## Alpha-1-syntrophin (SNTA1) in Sus scrofa

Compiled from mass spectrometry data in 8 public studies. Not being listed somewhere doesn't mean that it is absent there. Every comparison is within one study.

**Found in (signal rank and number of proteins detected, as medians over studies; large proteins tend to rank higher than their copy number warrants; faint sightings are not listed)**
  right ventricle | #430 of 5000 (1 study)
  right atrium | #470 of 5200 (1 study)
  left atrium | #500 of 5200 (1 study)
  left ventricle | #500 of 5000 (1 study)
  longissimus dorsi muscle | #550 of 5100 (1 study)
  heart | #300 of 1400 (1 study)
  skeletal muscle | #820 of 3000 (1 study)
  heart left ventricle | #880 of 2400 (2 studies, 800 to 960)
  vocal fold | #940 of 1600 (1 study)
  fermented sausage (Sus scrofa with Lactococcus lactis) | #1200 of 1900 (1 study)

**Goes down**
  Duchenne muscular dystrophy model (DMD exon 52 deletion) vs wild type [skeletal muscle (tibialis cranialis) of 3.5-month-old pigs]: 2.7× (n=3)